NQO2 (Ribosyldihydronicotinamide dehydrogenase [quinone]), Bos taurus

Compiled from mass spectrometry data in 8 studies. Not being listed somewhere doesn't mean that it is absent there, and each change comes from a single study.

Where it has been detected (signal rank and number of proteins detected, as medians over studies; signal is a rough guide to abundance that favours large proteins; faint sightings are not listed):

  kidney [no. 350 of 5200 (1 study)]
  submandibular gland [no. 390 of 3100 (1 study)]
  vitreous humor [no. 710 of 1200 (1 study)]
  granulosa cells [no. 1900 of 4100 (1 study)]
  arcuate nucleus [no. 2200 of 4300 (1 study)]
  rumen epithelium [no. 1900 of 3000 (1 study)]
  anterior pituitary [no. 2600 of 3800 (1 study)]

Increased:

  corpus luteum of German Fleckvieh dairy cows | estrous cycle day 8-12 vs day 5-7 | 6.9x (n=8)